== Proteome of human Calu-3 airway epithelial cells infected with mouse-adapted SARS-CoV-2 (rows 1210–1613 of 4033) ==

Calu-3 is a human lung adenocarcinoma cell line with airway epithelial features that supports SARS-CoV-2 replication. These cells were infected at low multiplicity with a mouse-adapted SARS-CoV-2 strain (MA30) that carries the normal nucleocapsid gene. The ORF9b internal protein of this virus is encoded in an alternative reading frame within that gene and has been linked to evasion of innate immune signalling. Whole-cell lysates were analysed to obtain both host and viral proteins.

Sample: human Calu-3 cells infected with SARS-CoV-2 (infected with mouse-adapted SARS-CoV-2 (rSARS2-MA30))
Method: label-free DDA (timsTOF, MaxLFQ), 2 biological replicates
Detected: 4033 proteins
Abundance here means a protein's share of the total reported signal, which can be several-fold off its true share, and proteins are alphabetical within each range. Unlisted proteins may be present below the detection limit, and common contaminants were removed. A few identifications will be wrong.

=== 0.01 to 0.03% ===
symbol,name
AAAS,Aladin
AARSD1,Alanyl-tRNA editing protein Aarsd1
ABCF1,ATP-binding cassette sub-family F member 1
ABCF3,ATP-binding cassette sub-family F member 3
ACAA1,"3-ketoacyl-CoA thiolase, peroxisomal"
ACOT13,Acyl-coenzyme A thioesterase 13
ACP1,Low molecular weight phosphotyrosine protein phosphatase
ACSF2,"Medium-chain acyl-CoA ligase ACSF2, mitochondrial"
ACSL1,Long-chain-fatty-acid--CoA ligase 1
ACSL4,Long-chain-fatty-acid--CoA ligase 4
ACY1,Aminoacylase-1
ADAM10,Disintegrin and metalloproteinase domain-containing protein 10
ADD3,Gamma-adducin
ADPGK,ADP-dependent glucokinase
ADRM1,Proteasomal ubiquitin receptor ADRM1
AGO2,Protein argonaute-2
AKR1B1,Aldo-keto reductase family 1 member B1
ALCAM,CD166 antigen
ALDH16A1,Aldehyde dehydrogenase family 16 member A1
ALG5,Dolichyl-phosphate beta-glucosyltransferase
ALG6,"Dolichyl pyrophosphate Man9GlcNAc2 alpha-1,3-glucosyltransferase"
ANLN,Anillin
ANXA7,Annexin A7
AP1M1,AP-1 complex subunit mu-1
AP2S1,AP-2 complex subunit sigma
AP3M1,AP-3 complex subunit mu-1
APIP,Methylthioribulose-1-phosphate dehydratase
APMAP,Adipocyte plasma membrane-associated protein
ARMT1,Damage-control phosphatase ARMT1
ATOX1,Copper transport protein ATOX1
ATP5ME,"ATP synthase F(0) complex subunit e, mitochondrial"
ATP6V1B2,"V-type proton ATPase subunit B, brain isoform"
ATXN10,Ataxin-10
B2M,Beta-2-microglobulin
BAIAP2L1,BAR/IMD domain-containing adapter protein 2-like 1
BANF1,Barrier-to-autointegration factor
BAX,Apoptosis regulator BAX
BCCIP,BRCA2 and CDKN1A-interacting protein
BDH1,"D-beta-hydroxybutyrate dehydrogenase, mitochondrial"
BOLA2,BolA-like protein 2
CAMK2D,Calcium/calmodulin-dependent protein kinase type II subunit delta
CAPRIN1,Caprin-1
CAPS,Calcyphosin
CASK,Peripheral plasma membrane protein CASK
CASP8,Caspase-8
CBX5,Chromobox protein homolog 5
CCDC134,Coiled-coil domain-containing protein 134
CCN2,CCN family member 2
CD151,CD151 antigen
CD59,CD59 glycoprotein
CDC37,Hsp90 co-chaperone Cdc37
CHD4,Chromodomain-helicase-DNA-binding protein 4
CLASP1,CLIP-associating protein 1
CLINT1,Clathrin interactor 1
CLNS1A,Methylosome subunit pICln
CMBL,Carboxymethylenebutenolidase homolog
CNOT1,CCR4-NOT transcription complex subunit 1
COPS4,COP9 signalosome complex subunit 4
COPS5,COP9 signalosome complex subunit 5
COX4I1,"Cytochrome c oxidase subunit 4 isoform 1, mitochondrial"
COX5A,"Cytochrome c oxidase subunit 5A, mitochondrial"
CPSF6,Cleavage and polyadenylation specificity factor subunit 6
CPT1A,"Carnitine O-palmitoyltransferase 1, liver isoform"
CREG1,Protein CREG1
CSK,Tyrosine-protein kinase CSK
CSNK2A1,Casein kinase II subunit alpha
CSNK2B,Casein kinase II subunit beta
CSTF2,Cleavage stimulation factor subunit 2
CSTF3,Cleavage stimulation factor subunit 3
CTSA,Lysosomal protective protein
CTSE,Cathepsin E
CYB5R1,NADH-cytochrome b5 reductase 1
CYBC1,Cytochrome b-245 chaperone 1
CYFIP1,Cytoplasmic FMR1-interacting protein 1
CYP51A1,Lanosterol 14-alpha demethylase
DAP3,Small ribosomal subunit protein mS29
DBI,Acyl-CoA-binding protein
DBN1,Drebrin
DCTN2,Dynactin subunit 2
DCXR,L-xylulose reductase
DDX19A,ATP-dependent RNA helicase DDX19A
DDX24,ATP-dependent RNA helicase DDX24
DERA,Deoxyribose-phosphate aldolase
DERL1,Derlin-1
DNAJB11,DnaJ homolog subfamily B member 11
DNM1L,Dynamin-1-like protein
DPM1,Dolichol-phosphate mannosyltransferase subunit 1
DPP4,Dipeptidyl peptidase 4
DRG1,Developmentally-regulated GTP-binding protein 1
DSC2,Desmocollin-2
DST,Dystonin
DTYMK,Thymidylate kinase
DYNC1LI2,Cytoplasmic dynein 1 light intermediate chain 2
ECI1,"Enoyl-CoA delta isomerase 1, mitochondrial"
EEPD1,Endonuclease/exonuclease/phosphatase family domain-containing protein 1
EFHD2,EF-hand domain-containing protein D2
EFL1,Elongation factor-like GTPase 1
EHF,ETS homologous factor
EHHADH,Peroxisomal bifunctional enzyme
EIF1,Eukaryotic translation initiation factor 1
EIF1AX,"Eukaryotic translation initiation factor 1A, X-chromosomal"
EIF2B5,Translation initiation factor eIF2B subunit epsilon
EIF3C,Eukaryotic translation initiation factor 3 subunit C
EIF3D,Eukaryotic translation initiation factor 3 subunit D
EIF3J,Eukaryotic translation initiation factor 3 subunit J
EIF3K,Eukaryotic translation initiation factor 3 subunit K
EIF4G3,Eukaryotic translation initiation factor 4 gamma 3
EMC1,ER membrane protein complex subunit 1
EMG1,Ribosomal RNA small subunit methyltransferase NEP1
EPB41L1,Band 4.1-like protein 1
EPDR1,Mammalian ependymin-related protein 1
ESRP1,Epithelial splicing regulatory protein 1
FABP5,Fatty acid-binding protein 5
FAHD1,"Oxaloacetate tautomerase FAHD1, mitochondrial"
FAM120A,Constitutive coactivator of PPAR-gamma-like protein 1
FAM162A,Protein FAM162A
FLOT1,Flotillin-1
FUBP3,Far upstream element-binding protein 3
G3BP2,Ras GTPase-activating protein-binding protein 2
GALNT3,Polypeptide N-acetylgalactosaminyltransferase 3
GBA1,Lysosomal acid glucosylceramidase
GBP1,Guanylate-binding protein 1
GGH,Gamma-glutamyl hydrolase
GHITM,Growth hormone-inducible transmembrane protein
GLB1,Beta-galactosidase
GLTP,Glycolipid transfer protein
GMPPA,Mannose-1-phosphate guanylyltransferase regulatory subunit alpha
GMPR2,GMP reductase 2
GPAA1,GPI-anchor transamidase component GPAA1
GPS1,COP9 signalosome complex subunit 1
GPX1,Glutathione peroxidase 1
GPX2,Glutathione peroxidase 2
GRB2,Growth factor receptor-bound protein 2
GSDMD,Gasdermin-D
GSTT1,Glutathione S-transferase theta-1
GTPBP1,GTP-binding protein 1
GTPBP4,GTP-binding protein 4
H1-1,Histone H1.1
HARS1,"Histidine--tRNA ligase, cytoplasmic"
HAT1,Histone acetyltransferase type B catalytic subunit
HCFC1,Host cell factor 1
HDAC6,Protein deacetylase HDAC6
HINT2,Adenosine 5'-monophosphoramidase HINT2
HIP1R,Huntingtin-interacting protein 1-related protein
HK1,Hexokinase-1
HLA-B,"HLA class I histocompatibility antigen, B alpha chain"
HNMT,Histamine N-methyltransferase
HNRNPDL,Heterogeneous nuclear ribonucleoprotein D-like
HNRNPH2,Heterogeneous nuclear ribonucleoprotein H2
HP1BP3,Heterochromatin protein 1-binding protein 3
HS2ST1,Heparan sulfate 2-O-sulfotransferase 1
HSD17B7,3-keto-steroid reductase/17-beta-hydroxysteroid dehydrogenase 7
HSDL2,Hydroxysteroid dehydrogenase-like protein 2
HTATIP2,Protein HTATIP2
IL18,Interleukin-18
INPP4B,Inositol polyphosphate 4-phosphatase type II
ISOC1,Isochorismatase domain-containing protein 1
IST1,IST1 homolog
ITGAV,Integrin alpha-V
ITM2B,Integral membrane protein 2B
ITPA,Inosine triphosphate pyrophosphatase
ITPRID2,Protein ITPRID2
KDM1A,Lysine-specific histone demethylase 1A
KIF1A,Kinesin-like protein KIF1A
KIF5B,Kinesin-1 heavy chain
KPNA6,Importin subunit alpha-7
KYNU,Kynureninase
LAMA3,Laminin subunit alpha-3
LARP1,La-related protein 1
LIN7C,Protein lin-7 homolog C
LIPA,Lysosomal acid lipase/cholesteryl ester hydrolase
LNPEP,Leucyl-cystinyl aminopeptidase
LSR,Lipolysis-stimulated lipoprotein receptor
LYPLA2,Acyl-protein thioesterase 2
LYPLAL1,Lysophospholipase-like protein 1
M6PR,Cation-dependent mannose-6-phosphate receptor
MACF1,"Microtubule-actin cross-linking factor 1, isoforms 1/2/3/4/5"
MACROD1,ADP-ribose glycohydrolase MACROD1
MALL,MAL-like protein
MAP2K2,Dual specificity mitogen-activated protein kinase kinase 2
MAP4,Microtubule-associated protein 4
MAT2B,Methionine adenosyltransferase 2 subunit beta
MBNL1,Muscleblind-like protein 1
MCCC1,"Methylcrotonoyl-CoA carboxylase subunit alpha, mitochondrial"
MCM2,DNA replication licensing factor MCM2
MCM5,DNA replication licensing factor MCM5
MEMO1,Protein MEMO1
METAP1,Methionine aminopeptidase 1
MFSD10,Major facilitator superfamily domain-containing protein 10
MIX23,Protein MIX23
MMGT1,ER membrane protein complex subunit 5
MRPL38,Large ribosomal subunit protein mL38
MRPS7,Small ribosomal subunit protein uS7m
MRTO4,mRNA turnover protein 4 homolog
MSH6,DNA mismatch repair protein Msh6
MTX1,Metaxin-1
MTX2,Metaxin-2
MUC5AC,Mucin-5AC
MX1,Interferon-induced GTP-binding protein Mx1
MYG1,MYG1 exonuclease
MYH10,Myosin-10
MYO1B,Unconventional myosin-Ib
NAT10,RNA cytidine acetyltransferase
NCAPD2,Condensin complex subunit 1
NCAPG,Condensin complex subunit 3
NCBP1,Nuclear cap-binding protein subunit 1
NCKAP1,Nck-associated protein 1
NCLN,BOS complex subunit NCLN
NCSTN,Nicastrin
NDUFA10,"NADH dehydrogenase [ubiquinone] 1 alpha subcomplex subunit 10, mitochondrial"
NDUFA11,NADH dehydrogenase [ubiquinone] 1 alpha subcomplex subunit 11
NDUFA4,Cytochrome c oxidase subunit NDUFA4
NDUFB10,NADH dehydrogenase [ubiquinone] 1 beta subcomplex subunit 10
NDUFB6,NADH dehydrogenase [ubiquinone] 1 beta subcomplex subunit 6
NDUFS1,"NADH-ubiquinone oxidoreductase 75 kDa subunit, mitochondrial"
NDUFS3,"NADH dehydrogenase [ubiquinone] iron-sulfur protein 3, mitochondrial"
NDUFS8,"NADH dehydrogenase [ubiquinone] iron-sulfur protein 8, mitochondrial"
NEDD4L,E3 ubiquitin-protein ligase NEDD4-like
NHP2,H/ACA ribonucleoprotein complex subunit 2
NIF3L1,NIF3-like protein 1
NIP7,60S ribosome subunit biogenesis protein NIP7 homolog
NIT1,Deaminated glutathione amidase
NLRP2,"NACHT, LRR and PYD domains-containing protein 2"
NOLC1,Nucleolar and coiled-body phosphoprotein 1
NOP2,28S rRNA (cytosine(4447)-C(5))-methyltransferase
NPLOC4,Nuclear protein localization protein 4 homolog
NT5C3A,Cytosolic 5'-nucleotidase 3A
NT5DC1,5'-nucleotidase domain-containing protein 1
NUDT1,Oxidized purine nucleoside triphosphate hydrolase
NUMA1,Nuclear mitotic apparatus protein 1
NUP155,Nuclear pore complex protein Nup155
NUP85,Nuclear pore complex protein Nup85
NUP93,Nuclear pore complex protein Nup93
OPA1,"Dynamin-like GTPase OPA1, mitochondrial"
OSBPL3,Oxysterol-binding protein-related protein 3
OXSR1,Serine/threonine-protein kinase OSR1
PAFAH1B1,Platelet-activating factor acetylhydrolase IB subunit beta
PARD6B,Partitioning defective 6 homolog beta
PCYOX1L,Prenylcysteine oxidase 1-like
PDHA1,"Pyruvate dehydrogenase E1 component subunit alpha, somatic form, mitochondrial"
PDLIM1,PDZ and LIM domain protein 1
PDXDC1,Pyridoxal-dependent decarboxylase domain-containing protein 1
PDZD11,PDZ domain-containing protein 11
PES1,Pescadillo homolog
PFKFB2,"6-phosphofructo-2-kinase/fructose-2,6-bisphosphatase 2"
PGM3,Phosphoacetylglucosamine mutase
PHLDA1,Pleckstrin homology-like domain family A member 1
PIGS,GPI-anchor transamidase component PIGS
PIGT,GPI-anchor transamidase component PIGT
PIGU,GPI-anchor transamidase component PIGU
PIK3C3,Phosphatidylinositol 3-kinase catalytic subunit type 3
PKP3,Plakophilin-3
PLAA,Phospholipase A-2-activating protein
PLOD2,"Procollagen-lysine,2-oxoglutarate 5-dioxygenase 2"
PLOD3,Multifunctional procollagen lysine hydroxylase and glycosyltransferase LH3
PLPP2,Phospholipid phosphatase 2
PNN,Pinin
PNPO,Pyridoxine-5'-phosphate oxidase
PNPT1,"Polyribonucleotide nucleotidyltransferase 1, mitochondrial"
PPAN,Suppressor of SWI4 1 homolog
PPIC,Peptidyl-prolyl cis-trans isomerase C
PPID,Peptidyl-prolyl cis-trans isomerase D
PPM1B,Protein phosphatase 1B
PPP1R13L,RelA-associated inhibitor
PPP1R7,Protein phosphatase 1 regulatory subunit 7
PRKACB,cAMP-dependent protein kinase catalytic subunit beta
PRKAG1,5'-AMP-activated protein kinase subunit gamma-1
PRKCI,Protein kinase C iota type
PRKRA,Interferon-inducible double-stranded RNA-dependent protein kinase activator A
PRPSAP2,Phosphoribosyl pyrophosphate synthase-associated protein 2
PRRC1,Protein PRRC1
PRXL2A,Peroxiredoxin-like 2A
PSMD10,26S proteasome non-ATPase regulatory subunit 10
PSMD4,26S proteasome non-ATPase regulatory subunit 4
PSMG1,Proteasome assembly chaperone 1
PSMG2,Proteasome assembly chaperone 2
PSPC1,Paraspeckle component 1
PTBP3,Polypyrimidine tract-binding protein 3
PTDSS1,Phosphatidylserine synthase 1
PTGES2,Prostaglandin E synthase 2
PTP4A2,Protein tyrosine phosphatase type IVA 2
PTPN11,Tyrosine-protein phosphatase non-receptor type 11
PURB,Transcriptional regulator protein Pur-beta
PWP2,Periodic tryptophan protein 2 homolog
PXN,Paxillin
QDPR,Dihydropteridine reductase
QSOX1,Sulfhydryl oxidase 1
RAB25,Ras-related protein Rab-25
RAB27B,Ras-related protein Rab-27B
RAB35,Ras-related protein Rab-35
RAB5B,Ras-related protein Rab-5B
RAB8A,Ras-related protein Rab-8A
RALA,Ras-related protein Ral-A
RBPMS,RNA-binding protein with multiple splicing
REEP5,Receptor expression-enhancing protein 5
RER1,Protein RER1
RFC4,Replication factor C subunit 4
RIC8A,Chaperone Ric-8A
RNPS1,RNA-binding protein with serine-rich domain 1
RO60,RNA-binding protein RO60
RPE,Ribulose-phosphate 3-epimerase
RPL29,Large ribosomal subunit protein eL29
RRAS,Ras-related protein R-Ras
RRM2,Ribonucleoside-diphosphate reductase subunit M2
RRP12,RRP12-like protein
RTRAF,"RNA transcription, translation and transport factor protein"
S100A14,Protein S100-A14
S100A16,Protein S100-A16
SAMD9,Sterile alpha motif domain-containing protein 9
SAMHD1,Deoxynucleoside triphosphate triphosphohydrolase SAMHD1
SAP18,Histone deacetylase complex subunit SAP18
SAR1A,Small COPII coat GTPase SAR1A
SARS2,"Serine--tRNA ligase, mitochondrial"
SBDS,Ribosome maturation protein SBDS
SCAMP2,Secretory carrier-associated membrane protein 2
SCFD1,Sec1 family domain-containing protein 1
SDF2,Stromal cell-derived factor 2
SEC13,Protein SEC13 homolog
SEC14L2,SEC14-like protein 2
SEC22B,Vesicle-trafficking protein SEC22b
SEC23B,Protein transport protein Sec23B
SEC24C,Protein transport protein Sec24C
SEC31A,Protein transport protein Sec31A
SELENOT,Thioredoxin reductase-like selenoprotein T
SEPTIN10,Septin-10
SERPINB9,Serpin B9
SETD3,Actin-histidine N-methyltransferase
SF3A2,Splicing factor 3A subunit 2
SF3A3,Splicing factor 3A subunit 3
SF3B4,Splicing factor 3B subunit 4
SFXN3,Sideroflexin-3
SH2D4A,SH2 domain-containing protein 4A
SH3GLB2,Endophilin-B2
SHMT1,"Serine hydroxymethyltransferase, cytosolic"
SLC25A13,"Electrogenic aspartate/glutamate antiporter SLC25A13, mitochondrial"
SLC27A2,Long-chain fatty acid transport protein 2
SMU1,WD40 repeat-containing protein SMU1
SMYD5,Protein-lysine N-trimethyltransferase SMYD5
SNRPB2,U2 small nuclear ribonucleoprotein B''
SNRPG,Small nuclear ribonucleoprotein G
SNX1,Sorting nexin-1
SNX5,Sorting nexin-5
SPAG9,C-Jun-amino-terminal kinase-interacting protein 4
SPTLC1,Serine palmitoyltransferase 1
SRP54,Signal recognition particle subunit SRP54
SRP68,Signal recognition particle subunit SRP68
SRP9,Signal recognition particle 9 kDa protein
SRPRB,Signal recognition particle receptor subunit beta
SRRM2,Serine/arginine repetitive matrix protein 2
SRSF11,Serine/arginine-rich splicing factor 11
STAU1,Double-stranded RNA-binding protein Staufen homolog 1
STIM1,Stromal interaction molecule 1
STK26,Serine/threonine-protein kinase 26
STT3B,Dolichyl-diphosphooligosaccharide--protein glycosyltransferase subunit STT3B
STXBP2,Syntaxin-binding protein 2
SYNGR2,Synaptogyrin-2
TAF15,TATA-binding protein-associated factor 2N
TBCB,Tubulin-folding cofactor B
TESC,Calcineurin B homologous protein 3
TIAL1,Nucleolysin TIAR
TJP2,Tight junction protein 2
TLCD1,TLC domain-containing protein 1
TM7SF2,Delta(14)-sterol reductase TM7SF2
TM9SF4,Transmembrane 9 superfamily member 4
TMED4,Transmembrane emp24 domain-containing protein 4
TMEM214,Transmembrane protein 214
TMEM43,Transmembrane protein 43
TMEM63A,Mechanosensitive cation channel TMEM63A
TOMM34,Mitochondrial import receptor subunit TOM34
TOMM70,Mitochondrial import receptor subunit TOM70
TOR1AIP2,Torsin-1A-interacting protein 2
TPD52,Tumor protein D52
TPM1,Tropomyosin alpha-1 chain
TPR,Nucleoprotein TPR
TSG101,Tumor susceptibility gene 101 protein
TSNAX,Translin-associated protein X
TUBB3,Tubulin beta-3 chain
TWF1,Twinfilin-1
U2SURP,U2 snRNP-associated SURP motif-containing protein
UBA2,SUMO-activating enzyme subunit 2
UBA6,Ubiquitin-like modifier-activating enzyme 6
UBR4,E3 ubiquitin-protein ligase UBR4
UBXN4,UBX domain-containing protein 4
UCHL3,Ubiquitin carboxyl-terminal hydrolase isozyme L3
UCHL5,Ubiquitin carboxyl-terminal hydrolase isozyme L5
UFD1,Ubiquitin recognition factor in ER-associated degradation protein 1
UNC45A,Protein unc-45 homolog A
UPF1,Regulator of nonsense transcripts 1
UQCRB,Cytochrome b-c1 complex subunit 7
USP7,Ubiquitin carboxyl-terminal hydrolase 7
VBP1,Prefoldin subunit 3
VIM,Vimentin
VKORC1,Vitamin K epoxide reductase complex subunit 1
VPS25,Vacuolar protein-sorting-associated protein 25
VPS26A,Vacuolar protein sorting-associated protein 26A
VPS28,Vacuolar protein sorting-associated protein 28 homolog
VPS29,Vacuolar protein sorting-associated protein 29
VPS33B,Vacuolar protein sorting-associated protein 33B
WDR12,Ribosome biogenesis protein WDR12
XPOT,Exportin-T
XRCC4,DNA repair protein XRCC4
YARS2,"Tyrosine--tRNA ligase, mitochondrial"
YWHAH,14-3-3 protein eta
ZC3H15,Zinc finger CCCH domain-containing protein 15